# Macaca fascicularis Arp2/3 complex 34 kDa subunit (ARPC2)

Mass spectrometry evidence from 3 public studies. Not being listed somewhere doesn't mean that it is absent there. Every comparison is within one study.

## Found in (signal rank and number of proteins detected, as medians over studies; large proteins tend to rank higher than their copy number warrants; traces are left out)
  cerebral cortex — #410 of 5300 (1 study)
  spinal cord — #550 of 5200 (1 study)
  liver — #1000 of 4300 (1 study)

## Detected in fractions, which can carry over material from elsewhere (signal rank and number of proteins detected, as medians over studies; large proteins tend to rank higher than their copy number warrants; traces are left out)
  cerebral cortex, synaptosomes — #590 of 7900 (1 study)